# Ribose phosphate

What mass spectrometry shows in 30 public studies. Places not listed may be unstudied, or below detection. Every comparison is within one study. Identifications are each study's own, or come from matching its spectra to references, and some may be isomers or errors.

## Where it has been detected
infected red blood cells (Plasmodium falciparum with Homo sapiens) | 8 studies
feces (Homo sapiens) | 2 studies
larva (Danio rerio) | 1 study
lung fibroblasts (Homo sapiens) | 1 study
fibroblasts (Homo sapiens) | 1 study
blood platelets (Homo sapiens) | 1 study
HT-1080 cells (Homo sapiens) | 1 study
iPSC-derived cardiomyocytes (Homo sapiens) | 1 study
MIA PaCa-2 cells (Homo sapiens) | 1 study
A-498 cells (Homo sapiens) | 1 study
UMRC-2 cells (Homo sapiens) | 1 study
UMRC-6 cells (Homo sapiens) | 1 study
RAW264.7 cells (Mus musculus) | 1 study
skeletal muscle (Mus musculus) | 1 study
soft tissue sarcoma (Mus musculus) | 1 study
hematopoietic stem and progenitor cells (Mus musculus) | 1 study
bone marrow-derived macrophages (Mus musculus) | 1 study
CD8+ T cells (Mus musculus) | 1 study
blood serum (Mus musculus) | 1 study
infected red blood cells (Plasmodium falciparum) | 1 study
retina (Rattus norvegicus) | 1 study

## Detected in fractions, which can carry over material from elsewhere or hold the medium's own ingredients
cardiac fibroblasts, culture medium (Homo sapiens) | 1 study
culture medium (Mus musculus) | 1 study

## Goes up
TgLC vs TgL mice after tamoxifen, both fed, in serum of adult mice: 8.1-fold (n=4)
LPS priming and ATP stimulation vs untreated, in bone marrow-derived macrophages from mice, cultured with L929-conditioned medium: 19-fold (n=4)
GOT1 knockout vs wild type, in serine-replete medium, in activated CD8+ T cells from mouse spleen and lymph nodes, cultured in vitro: 1.8-fold (n=3)
serine-free vs serine-replete medium, in GOT1 knockout cells, in activated CD8+ T cells from mouse spleen and lymph nodes, cultured in vitro: 2.8-fold (n=3)
GOT1 knockout vs wild type, in serine-free medium, in activated CD8+ T cells from mouse spleen and lymph nodes, cultured in vitro: 4.3-fold (n=3)

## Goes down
RBP42 knockdown (2 days) vs wild type, in bloodstream-form Trypanosoma brucei brucei RBP42Ty1 conditional knockdown cells: 2.2-fold (n=4)
medium after 48 h of activated T cell culture vs blank medium at 48 h, in culture medium conditioned by activated mouse OT-I CD8+ T cells vs cell culture medium without cells, incubated for 48 h: 1.5-fold (n=3)
ML162 (10 µM, 2 h) vs DMSO, in human HT1080 cells: 1.7-fold (n=3)
RSL3 (10 µM, 2 h) vs DMSO, in human HT1080 cells: 1.5-fold (n=3)